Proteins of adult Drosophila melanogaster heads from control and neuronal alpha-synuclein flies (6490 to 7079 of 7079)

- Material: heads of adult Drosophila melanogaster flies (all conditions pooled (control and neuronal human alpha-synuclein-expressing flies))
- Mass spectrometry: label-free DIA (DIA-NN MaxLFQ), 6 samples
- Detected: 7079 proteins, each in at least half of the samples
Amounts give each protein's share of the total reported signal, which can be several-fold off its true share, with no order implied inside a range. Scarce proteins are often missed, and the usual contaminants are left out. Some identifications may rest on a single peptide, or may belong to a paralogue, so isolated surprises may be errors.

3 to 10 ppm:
- 5-HT2B 5-hydroxytryptamine (Serotonin) receptor 2B, isoform E
- Ak6 Adenylate kinase isoenzyme 6 homolog
- Alh Alhambra, isoform P
- aln FI04445p
- anon-15Db Kinesin-like protein unc-104
- anon-WO0107627.3 RE46159p
- beat-IIIa Beaten path IIIa, isoform D
- Cdk8 Cyclin-dependent kinase 8
- CG32422 Fatty acyl-CoA reductase
- Cpr56F Cuticular protein 56F
- Cpr76Bb Cuticular protein 76Bb
- CT39356 MIP03207p
- CT42388 LD08641p
- dbr BcDNA.LD26519
- Dmel\CG13685 Uncharacterized protein, isoform D
- Dmel\CG14495 IP19117p
- Dmel\CG15553 Proton-coupled folate transporter
- Dmel\CG17127 Uncharacterized protein, isoform A
- Dmel\CG2938 LD22456p
- Dmel\CG31360 GEO09656p1
- Dmel\CG34215 GEO11311p1
- Dmel\CG5292 RE41712p
- Dmel\CG6294 MIP04191p
- Dmel\CG7810 LD46912p
- Dmel\CG8180 Uncharacterized protein, isoform B
- Dmel\CG8281 GM10231p
- Duox Dual oxidase
- Fic Protein adenylyltransferase Fic
- FLASH FLICE-associated huge protein, isoform A
- ftz-f1 Nuclear hormone receptor FTZ-F1
- MED6 Mediator of RNA polymerase II transcription subunit 6
- Mpp6 GEO07784p1
- mrn General transcription factor IIH subunit 4
- mthl3 Probable G-protein coupled receptor Mth-like 3
- mtTFB1 Dimethyladenosine transferase 1, mitochondrial
- Noc3 Nucleolar complex protein 3
- Obp8a Odorant-binding protein 8a
- Pop4 Ribonuclease P protein subunit p29
- ptch 28S rRNA (uridine-N(3))-methyltransferase
- Seipin Seipin
- Slip1 Slo-interacting protein 1
- Smyd4-1 SET and MYND domain containing, class 4, member 1, isoform B
- ssp6 Short spindle 6, isoform A
- Triap2 AT19138p
- Vti1b FI17308p1

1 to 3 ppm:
- 11906 RE39769p
- 141233_at LD47264p
- 2mit 2mit, isoform B
- 5-HT2A 5-hydroxytryptamine (Serotonin) receptor 2A, isoform B
- a Arc, isoform A
- Aasdh Beta-alanine-activating enzyme
- abo Abnormal oocyte
- Acf ATP-dependent chromatin assembly factor large subunit
- acj6 Inhibitory POU protein
- Ada2b Transcriptional adapter 2b
- AdoR Adenosine receptor, isoform A
- Aef1 Adult enhancer factor 1
- ais Probable ATP-dependent RNA helicase DDX52
- alka RH55021p
- alpha4GT1 Alpha-1,4-N-acetylglucosaminyltransferase
- amd 3,4-dihydroxyphenylacetaldehyde synthase
- Amt Ammonium transporter
- anon-EST:GressD1 Uncharacterized protein, isoform A
- anon-WO0118547.245 LD24322p
- anon-WO0118547.264 RH14937p
- anon-WO0118547.376 BUD13 homolog
- anon-WO0118547.93 Palmitoyltransferase
- anon-WO0140519.208 LD45181p
- anon-WO0170980.143 AT19640p
- APC10 Anaphase-promoting complex subunit 10
- apt Regulatory protein zeste
- Arp5 Actin-related protein 5
- Arp6 Actin-related protein 6
- arr Low-density lipoprotein receptor-related protein
- Asx Polycomb group protein Asx
- Atg18b Autophagy-related 18b, isoform A
- ath ATP-dependent RNA helicase DHX33
- Axud1 AXIN1 up-regulated 1, isoform A
- bab2 Protein bric-a-brac 2
- barr Condensin complex subunit 2
- BcDNA:RE11532 RE11532p
- BcDNA:RE12890 RE12890p
- bdg Sodium-dependent transporter bedraggled
- Bdp1 B double prime 1, isoform A
- beta4GalNAcTA Beta1,4-N-acetylgalactosaminyltransferase A
- BicDR Bicaudal D-related protein homolog
- bigmax Bigmax
- Blos2 Biogenesis of lysosome-related organelles complex 1 subunit 2
- Blos3 Biogenesis of lysosome-related organelles complex 1 subunit 3
- blow Blown fuse, isoform A
- brn Beta-1,3-galactosyltransferase brn
- bru2 Bruno 2, isoform E
- bs Serum response factor homolog
- BTBD9 BTB/POZ domain-containing protein 9
- BthD Selenoprotein BthD
- Bub1 Bub1 kinase, isoform A
- Cad88C Cadherin 88C
- Cad89D Cadherin-89D
- caly Ubiquitin carboxyl-terminal hydrolase calypso
- Cap-D2 Condensin complex subunit 1
- Cdc27 Cell division cycle 27, isoform A
- Cdk2 Cyclin-dependent kinase 2
- Cfp1 CXXC-type zinc finger protein 1
- CG10055 Protein SHQ1 homolog
- CG10428 Glutathione S-transferase C-terminal domain-containing protein homolog
- CG10500 RE05944p
- CG12211 LD31543p
- CG12508 Uncharacterized protein, isoform C
- CG12543 Uncharacterized protein, isoform E
- CG12726 FI16963p1
- CG13504 Cuticle protein 16.5-like
- CG13588 RNase NYN domain-containing protein
- CG14230 Probable RNA-binding protein CG14230
- CG14525 Uncharacterized protein, isoform F
- CG14972 Uncharacterized protein, isoform K
- cg15011 LD05244p
- CG15123 DUF4817 domain-containing protein
- CG1523 DDB1- and CUL4-associated factor 10 homolog
- CG17202 c-Myc-binding protein homolog
- CG18566 Uncharacterized protein, isoform E
- CG3003 HECT-type E3 ubiquitin transferase
- CG30474 FI04612p
- cg3225 RNA helicase
- CG32950 Uncharacterized protein, isoform A
- cg33288 HDC11342
- CG3430 Mini-chromosome maintenance complex-binding protein
- CG3527 Ribosomal RNA small subunit methyltransferase NEP1
- CG3641 FI01402p
- CG3857 Protein SMG9
- CG3884-RB IP19903p
- CG40067 RE19569p
- CG4037 Uncharacterized protein, isoform E
- Cg4707 LD29879p
- CG4826 Carbohydrate sulfotransferase
- CG5645 Protein KRI1 homolog
- cg5800 RNA helicase
- CG5815 Protein SPT2 homolog
- CG5995 LD37276p
- CG6171 Aprataxin and PNK-like factor
- CG6621 Tetratricopeptide repeat protein 14 homolog
- CG6982 Uncharacterized protein, isoform D
- CG7346 FI02074p
- CG7472 FI13065p
- CG8185 LD40680p
- CG8188 Ubiquitin-conjugating enzyme E2 S
- CG8833 G patch domain-containing protein 1 homolog
- CG9137 Uncharacterized protein, isoform C
- CG9154 Protein-lysine N-methyltransferase CG9154
- CG9213 CWF19-like protein 2 homolog
- CG9817 Uncharacterized protein, isoform C
- CG9849 PRADC1-like protein
- chm Histone acetyltransferase
- Chrac-16 Chromatin accessibility complex 16kD protein
- ci Transcriptional activator cubitus interruptus
- CK02563 LP13353p
- cliff Madf and zinc finger protein 1
- coil Coilin
- Corin Corin, isoform B
- Cox17 Cytochrome c oxidase copper chaperone
- CT29612 CHK domain-containing protein
- CT3673 Uncharacterized protein, isoform B
- CUT8 FI02826p
- Cwc25 Cwc25
- Cyp4ac3 Probable cytochrome P450 4ac3
- Cyp6a16 Cyp6a16, isoform B
- da Protein daughterless
- dac Dachshund, isoform B
- daed Daedalus, isoform A
- Dark Apoptosome protein Dark
- Daxx Daxx-like protein
- Dcr-1 Endoribonuclease Dcr-1
- Ddr Discoidin domain receptor, isoform F
- Def Defensin
- dHYPK GEO07882p1
- Diedel3 Diedel 3, isoform A
- DIP-epsilon Dpr-interacting protein epsilon
- DIP-eta Dpr-interacting protein eta, isoform B
- Dmel\CG10185 WD_REPEATS_REGION domain-containing protein
- Dmel\CG10209 Nuclear apoptosis-inducing factor 1
- Dmel\CG10321 Uncharacterized protein, isoform B
- Dmel\CG10494 phosphoribosylaminoimidazolesuccinocarboxamide synthase
- Dmel\CG10516 AT20211p
- Dmel\CG10866 Transmembrane protein 267
- Dmel\CG10936 RE29777p
- Dmel\CG11030 FI04466p
- Dmel\CG11168 Uncharacterized protein, isoform A
- Dmel\CG11180 Uncharacterized protein, isoform A
- Dmel\CG11257 Cytochrome-b5 reductase
- Dmel\CG11307 LD14019p
- Dmel\CG1142 RE53401p
- Dmel\CG11456 Uncharacterized protein, isoform A
- Dmel\CG11560 Uncharacterized protein, isoform B
- Dmel\CG12010 AAA+ ATPase domain-containing protein
- Dmel\CG12155 SD08447p
- Dmel\CG12256 trypsin
- Dmel\CG1231 Matrin-type domain-containing protein
- Dmel\CG12325 LD10780p
- Dmel\CG12769 Uncharacterized protein, isoform C
- Dmel\CG12910 Glycosyltransferase family 92 protein
- Dmel\CG12929 GEO10290p1
- Dmel\CG13001 RE69682p
- Dmel\CG13003 Uncharacterized protein, isoform B
- Dmel\CG13044 LP19160p
- Dmel\CG13046 MIP24521p
- Dmel\CG13148 FI21293p1
- Dmel\CG13252 VWFC domain-containing protein
- Dmel\CG13408 IP09356p
- Dmel\CG13409 FI19816p1
- Dmel\CG13484 GEO11166p1
- Dmel\CG13627 FI21478p1
- Dmel\CG13676 Uncharacterized protein, isoform A
- Dmel\CG13807 IP04067p
- Dmel\CG13840 Uncharacterized protein
- Dmel\CG14221 Uncharacterized protein, isoform C
- Dmel\CG14253 RE68347p
- Dmel\CG14419 RH61722p
- Dmel\CG14636 FI21815p1
- Dmel\CG14657 LD28447p
- Dmel\CG14671 Vacuolar ATPase assembly protein VMA22
- Dmel\CG14787 EG:BACN32G11.4 protein
- Dmel\CG15439 LD43150p
- Dmel\CG15473 Uncharacterized protein
- Dmel\CG15615 IP17715p
- Dmel\CG15765 GH28601p
- Dmel\CG1698 Transporter
- Dmel\CG17002 LD41464p
- Dmel\CG17075 Uncharacterized protein, isoform A
- Dmel\CG17190 Uncharacterized protein
- Dmel\CG17230 GH24095p
- Dmel\CG17272 Myosin-2 essential light chain
- Dmel\CG17279 Juvenile hormone binding protein 15
- Dmel\CG17321 RH30783p
- Dmel\CG17350 IP12334p
- Dmel\CG17807 Alkylated DNA repair protein alkB homolog 8
- Dmel\CG18048 tRNA:m(4)X modification enzyme TRM13
- Dmel\CG18870 LD43412p
- Dmel\CG2225 GH15653p
- Dmel\CG2260 LD41718p
- Dmel\CG2278 Uncharacterized protein, isoform B
- Dmel\CG2772 Lipase
- Dmel\CG30338 IP09963p
- Dmel\CG30389 Uncharacterized protein, isoform E
- Dmel\CG31189 Protein takeout
- Dmel\CG31251 Nuclear migration protein nudC
- Dmel\CG31643 LD32258p
- Dmel\CG3165 LD40940p
- Dmel\CG31664 Uncharacterized protein, isoform E
- Dmel\CG31955 GEO11681p1
- Dmel\CG32221 GM18426p
- Dmel\CG32708 Activator of basal transcription 1
- Dmel\CG34148 Uncharacterized protein, isoform B
- Dmel\CG34195 Methyltransferase-like protein
- Dmel\CG3552 GDP-D-glucose phosphorylase 1
- Dmel\CG3823 GH10083p
- Dmel\CG4036 Uncharacterized protein, isoform A
- Dmel\CG42326 Uncharacterized protein, isoform E
- Dmel\CG42487 Uncharacterized protein
- Dmel\CG42496 LD37882p1
- Dmel\CG42554 MIP29328p
- Dmel\CG43322 J domain-containing protein
- Dmel\CG43333 RE16941p
- Dmel\CG4377 GH06474p
- Dmel\CG44004 Uncharacterized protein, isoform B
- Dmel\CG4404 FI04833p
- Dmel\CG4554 DRIM domain-containing protein
- Dmel\CG4596 RE54776p
- Dmel\CG4611 RE45108p
- Dmel\CG5160 RAS-like family 11 member A
- Dmel\CG5376 Uncharacterized protein
- Dmel\CG5644 GH22833p
- Dmel\CG5664 RE31086p
- Dmel\CG5708 LD11652p
- Dmel\CG5880 Palmitoyltransferase
- Dmel\CG5883 Chitin-binding type-2 domain-containing protein
- Dmel\CG5953 RE18252p
- Dmel\CG6040 Serine-rich adhesin for platelets
- Dmel\CG6654 GH09339p
- Dmel\CG6765 Uncharacterized protein, isoform A
- Dmel\CG6833 RNA exonuclease 4
- Dmel\CG7029 Uncharacterized protein, isoform A
- Dmel\CG7058 GH01369p
- Dmel\CG7156 LD24550p
- Dmel\CG7255 Uncharacterized protein, isoform F
- Dmel\CG7365 Phospholipase B1, membrane-associated
- Dmel\CG7384 LD46023p
- Dmel\CG7460 Uncharacterized protein, isoform B
- Dmel\CG7492 LD12639p
- Dmel\CG7702 LP06937p
- Dmel\CG7849 IP08469p
- Dmel\CG7914 FAD-binding FR-type domain-containing protein
- Dmel\CG8461 rRNA biogenesis protein RRP36
- Dmel\CG8519 small monomeric GTPase
- Dmel\CG8543 Uncharacterized protein
- Dmel\CG8675 CG8675-PA
- Dmel\CG8915 FI18001p1
- Dmel\CG9279 Dynactin subunit 1
- Dmel\CG9380 MIP09469p
- Dmel\CG9395 Uncharacterized protein, isoform C
- Dmel\CG9521 GMC_OxRdtase_N domain-containing protein
- Dmel\CG9541 Uncharacterized protein, isoform D
- Dmel\CG9609 LD35155p
- Dmel\CG9727 Uncharacterized protein, isoform B
- Dmel\CG9795 Uncharacterized protein, isoform E
- Dmel\CG9864 LP19554p
- DNAlig1 DNA ligase 1
- dnr1 Defense repressor 1, isoform B
- Dora Zinc finger SWIM domain-containing protein 8 homolog
- Dph7 Diphthine methyltransferase
- dpp Protein decapentaplegic
- dpr18 Defective proboscis extension response 18
- dpr19 Defective proboscis extension response 19, isoform A
- dpr2 Defective proboscis extension response 2, isoform F
- dpr3 Defective proboscis extension response 3, isoform B
- dpr5 Defective proboscis extension response 5, isoform A
- dpr6 Defective proboscis extension response 6, isoform F
- Drak Death-associated protein kinase related
- Drep3 DNAation factor-related protein 3, isoform A
- DUBAI Deubiquitinating apoptotic inhibitor, isoform A
- dve Defective proventriculus, isoform A
- dwg Deformed wings
- Dyrk2 Dual specificity tyrosine-phosphorylation-regulated kinase 2
- dyw Circadian clock-controlled protein daywake
- Eaf Ell-associated factor Eaf
- eater Eater
- ebd1 Earthbound 1
- ebo Ellipsoid body open, isoform C
- EG:100G7.6 Uncharacterized protein, isoform E
- EG:8D8.4 EG:8D8.4 protein
- Eglp2 Entomoglyceroporin 2, isoform C
- eIF4E6 eIF-4F 25 kDa subunit
- elB Zinc finger protein Elbow
- Ephrin Ephrin
- ERR Estrogen-related receptor splice variant
- Esp Epidermal stripes and patches, isoform A
- Exd2 Exonuclease 3'-5' domain-containing protein 2
- eya Protein phosphatase eya
- FBXL9 Uncharacterized protein, isoform B
- Fbxo42 GH02866p
- Fen1 Flap endonuclease 1
- fid Fire dancer
- fit Female-specific independent of transformer
- foi Zinc transporter foi
- frac FI18763p1
- frma Fra mauro, isoform F
- fru Sex determination protein fruitless
- fwd Four wheel drive, isoform E
- gem Gemini, isoform C
- Gem4c Gem-associated protein 4c
- GIIIspla2 Phosphatidylcholine 2-acylhydrolase
- GILT3 GILT-like protein 3
- GlcT Ceramide glucosyltransferase
- Gpa2 Glycoprotein hormone alpha 2
- grp Serine/threonine-protein kinase grp
- Gtf3c3 LD44919p
- H Protein hairless
- Hayan Serine protease Hayan
- HDAC11 Histone deacetylase 11, isoform A
- hec Hector, isoform A
- Hers Histone gene-specific epigenetic repressor in late S phase, isoform A
- hfw Protein halfway
- hh Protein hedgehog
- HipHop HP1-HOAP-interacting protein
- hll Long-chain-fatty-acid--CoA ligase heimdall
- Hmr Hmr
- hng1 CG9437 protein
- Hr78 Nuclear hormone receptor HR78
- Hr96 Nuclear hormone receptor HR96
- Hs6st Heparan-sulfate 6-O-sulfotransferase
- ImpL1 Ecdysone-inducible gene L1, isoform B
- Ing3 Inhibitor of growth protein
- Ip259 Ribosome biogenesis protein NSA2 homolog
- Ipk1 Inositol-pentakisphosphate 2-kinase
- Jhe Carboxylic ester hydrolase
- Josd Josephin-like protein
- jv Protein javelin
- jvl Javelin-like, isoform D
- kat80 Katanin p80 WD40 repeat-containing subunit B1
- kay Transcription factor kayak, isoforms A/B/F
- Kdm4A Probable lysine-specific demethylase 4A
- kel Ring canal kelch protein
- kin17 FI03293p
- kon Kon-tiki, isoform B
- kz Probable ATP-dependent RNA helicase kurz
- l(1)G0469 Lethal (1) G0469, isoform C
- l(2)37Cd Lethal (2) 37Cd
- l(2)k05911 Lethal (2) k05911
- l(3)mbt LD05287p
- Lap1 Protein lap1
- Lcch-14A IP12579p
- Lcp65Ab1/Lcp65Ab2 Larval cuticle protein 65Ab1
- lin-52 Lin-52, isoform A
- Lint-1 L(3)mbt interacting protein 1, isoform A
- lmgA Anaphase-promoting complex subunit 11
- Lpt HL01030p
- Lrch Leucine-rich repeat and calponin homology domain-containing protein
- lute Lute, isoform D
- M6 M6, isoform F
- mab-21 Protein mab-21
- mad2 Mitotic spindle assembly checkpoint protein MAD2A
- Mal-A1 Maltase A1
- mbm Protein mushroom body miniature
- Mcm3 DNA replication licensing factor Mcm3
- Mcm5 DNA replication licensing factor Mcm5
- Mcm6 DNA replication licensing factor Mcm6
- Mco1 FI03373p
- mdcds_12730 Uncharacterized protein, isoform D
- mdcds_4396 Uncharacterized protein, isoform D
- mdu Meduse
- MED26 Mediator of RNA polymerase II transcription subunit 26
- meep Meep
- Megf8 Multiple EGF like domains 8, isoform B
- Mettl5 rRNA N(6)-adenosine-methyltransferase Mettl5
- miple2 Midkine and pleiotrophin 2, isoform D
- Mnat9 Alpha/beta-tubulin-N-acetyltransferase 9
- Mnt Mnt, isoform I
- mspo M-spondin, isoform A
- Mst85C Mst85C, isoform A
- mtDNA-helicase Mitochondrial DNA helicase
- mthl1 Probable G-protein coupled receptor Mth-like 1
- Nemp Nuclear envelope integral membrane protein
- Nepl13 Neprilysin-like 13
- Nepl6 LP16634p
- Nf-YC Nuclear factor Y-box C
- Nirvana Uncharacterized protein, isoform B
- NK7.1 NK7.1, isoform A
- NKAIN Sodium/potassium-transporting ATPase subunit beta-1-interacting protein
- Nplp1 Neuropeptide-like 1
- Nse4 Non-structural maintenance of chromosomes element 4
- NTH1 Endonuclease III homolog
- Obp83cd Odorant-binding protein 83cd
- Oda Ornithine decarboxylase antizyme
- Odc1 Ornithine decarboxylase 1
- olf186-M M protein
- osp Protein outspread
- otk Tyrosine-protein kinase-like otk
- p130CAS Breast cancer anti-estrogen resistance protein 1
- pad IP01015p
- pall FI06792p
- Parp Poly [ADP-ribose] polymerase
- Pat1 GH10889p
- pcs SH3 domain-binding protein 5 homolog
- peg Protein pegasus
- pes Protein peste
- Pgant6 N-acetylgalactosaminyltransferase 6
- ph-d Polyhomeotic distal, isoform A
- pho Polycomb protein PHO
- phr DNA photolyase
- phtf Protein phtf
- PIG-H IP07787p
- PIG-N GPI ethanolamine phosphate transferase 1
- PIG-Z GPI mannosyltransferase 4
- Pino Protein pinocchio
- pk Protein prickle
- pkaap FI03282p
- PolD1 DNA polymerase delta catalytic subunit
- PolD2 DNA polymerase delta subunit 2
- PolG2 DNA polymerase subunit gamma-2, mitochondrial
- Polr3A DNA-directed RNA polymerase subunit
- ppk26 Pickpocket 26
- pre-mod(mdg4)-N Pre-mod(Mdg4)-N, isoform A
- Prp18 PRP18 homolog
- Ptip PAX transcription activation domain interacting protein
- Ptr Patched-related, isoform A
- Pura Puratrophin-1-like, isoform A
- Qsox2 Sulfhydryl oxidase
- RabX1 LD47384p
- RASSF8 GH01133p
- rdx Protein roadkill
- Reck FI21605p1
- resilin Pro-resilin
- Rh7 GH14208p
- RhoBTB Rho-related BTB domain containing, isoform B
- RhoGAP102A Rho GTPase activating protein at 102A, isoform D
- RhoGAP5A Rho GTPase activating protein at 5A, isoform A
- RhoU RhoU, isoform B
- Ripalpha RIP-like protein
- Rnb LD33331p
- rno PHD finger protein rhinoceros
- RnrL Ribonucleoside-diphosphate reductase large subunit
- robo1 Roundabout 1, isoform A
- roq RING-type E3 ubiquitin transferase
- Rrp7 LD29822p
- Rtca RNA 3'-terminal phosphate cyclase
- rtv UPAR/Ly6 domain-containing protein rtv
- S6KL Serine/threonine-protein kinase S6KL
- Scgdelta EG:4F1.1 protein
- scrape Transcriptional repressor scratch 1
- SelG Glycine-rich selenoprotein
- seq Sequoia, isoform A
- shn Schnurri, isoform F
- Shrm Protein Shroom
- sina E3 ubiquitin-protein ligase sina
- Sirt1 NAD-dependent histone deacetylase sirtuin-1
- slim Kelch domain-containing protein 10 homolog
- slmo Protein slowmo
- slow LD16414p
- SmydA-3 RE12806p
- Snapin SNAPIN protein homolog
- sNPF-R GH23382p
- Son Protein Son
- SP2353 SP2353, isoform A
- Spn42Dc Serpin 42Dc, isoform A
- Spn43Aa Serpin 43Aa
- Spt20 SAGA complex subunit Spt20
- sqa Spaghetti-squash activator, isoform C
- ssp2 LD42058p
- ssp7 GEO09608p1
- stc Protein shuttle craft
- Steep1 STING ER exit protein
- Su(var)3-3 Possible lysine-specific histone demethylase 1
- su(w[a]) Protein suppressor of white apricot
- Sulf1 Extracellular sulfatase SULF-1 homolog
- Tace ADAM 17-like protease
- tadr Torn and diminished rhabdomeres, isoform D
- Taf12 Transcription initiation factor TFIID subunit 12
- Taf8 Transcription initiation factor TFIID subunit 8
- Tak1 Mitogen-activated protein kinase kinase kinase 7
- Task6 Acid-sensitive two pore domain K+ channel dTASK-6
- tay LD22609p
- Tcs1 Threonylcarbamoyl-AMP synthase
- Tdg G/T mismatch-specific thymine DNA glycosylase
- tefu Serine/threonine-protein kinase ATM
- Teh1 TipE homolog 1, isoform B
- tei Uncharacterized protein, isoform A
- Tep1 TEP1 protein
- Tet Methylcytosine dioxygenase TET
- Tfb4 General transcription factor IIH subunit 3
- Tgi Tondu-domain-containing growth inhibitor, isoform A
- tim Protein timeless
- TkR86C Tachykinin-like peptides receptor 86C
- Top3alpha DNA topoisomerase 3-alpha
- trbd Ubiquitin thioesterase trabid
- TrissinR Trissin receptor
- trn Tartan, isoform B
- Ts Thymidylate synthase
- Tsen54 tRNA splicing endonuclease subunit 54
- Tsp47F Tetraspanin
- Ttc26 GH11140p
- Tti1 Uncharacterized protein
- ttv Exostosin-1
- Tusp Tusp, isoform F
- Ufsp1 Probable Ufm1-specific protease 1
- Ugt302K1 UDP-glucuronosyltransferase
- Ugt316A1 LD38128p
- Ugt50B3 UDP-glucuronosyltransferase
- uri Unconventional prefoldin RPB5 interactor-like protein
- Vps13B Vacuolar protein sorting 13B, isoform A
- wcy WW domain-containing adapter protein with coiled-coil homolog
- wda Protein will decrease acetylation
- WDR79 Telomerase Cajal body protein 1 homolog
- wfs1 Wolframin
- wge Protein winged eye
- Xxylt Xyloside xylosyltransferase 1
- yellow-f L-dopachrome tautomerase yellow-f
- yip7 Machete
- Zfrp8 Zinc finger protein RP-8, isoform A

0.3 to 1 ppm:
- 38C.42 Calmodulin-lysine N-methyltransferase
- 5-HT1B 5-hydroxytryptamine receptor 2B
- ASPP Ankyrin-repeat, SH3-domain, and Proline-rich-region containing protein, isoform B
- BBS4 BBSome complex member BBS4 homolog
- CC9 LD19131p
- Ccp84Ad Ccp84Ad
- CG33172 tRNA (34-2'-O)-methyltransferase regulator WDR6
- CG5098 Uncharacterized protein CG5098
- Chsy Hexosyltransferase
- crm Protein cramped
- Dmel\CG10053 Coiled-coil domain-containing protein 75
- Dmel\CG13643 Uncharacterized protein, isoform D
- Dmel\CG13982 FI03602p
- Dmel\CG14304 Uncharacterized protein, isoform A
- Dmel\CG2765 MIP21584p
- Dmel\CG32706 Activator of basal transcription 1
- Dmel\CG42304 LD20870p
- Dmel\CG4282 LD21421p
- Dmel\CG7368 IP08855p
- Dyro Dpt-YFP repressor by overexpression, isoform D
- ImpE1 Ecdysone-inducible gene E1, isoform A
- Mcm2 DNA replication licensing factor Mcm2
- melt Protein melted
- meng Serine/threonine-protein kinase meng-po
- MtnF Metallothionein F, isoform A
- OSCP1 Organic solute carrier partner 1
- Rpp20 Ribonuclease P protein subunit p20
- SmydA-2 SET and MYND domain containing, arthropod-specific, member 2
- TAF1C-like LD41005p
- TBC1d7 TBC1 domain family member 7
- Tim9b Mitochondrial import inner membrane translocase subunit Tim10B
- Tsp42Eo Tetraspanin
- tyn RE15579p
- wg Protein wingless